LOC107048987 Methyltransf_11 domain-containing protein, Gallus gallus

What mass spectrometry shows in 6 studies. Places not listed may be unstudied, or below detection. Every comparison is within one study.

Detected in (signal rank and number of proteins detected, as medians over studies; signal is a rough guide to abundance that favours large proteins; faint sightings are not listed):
- liver: rank 95 of 1200 (1 study)
- breast muscle: rank 260 of 1300 (1 study)
- midbrain: rank 620 of 5800 (1 study)
- DT40 cells: rank 650 of 6100 (1 study)
- skeletal muscle: rank 340 of 1000 (1 study)
- chondrogenic micromass culture: rank 850 of 5900 (1 study)
- bursa of Fabricius (Gallus gallus with Reticuloendotheliosis virus): rank 1400 of 5600 (1 study)

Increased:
- day 15 vs day 1 of chondrogenic culture — chondrogenic micromass cultures from chicken embryonic limb bud chondroprogenitor cells — 1.9-fold (n=3)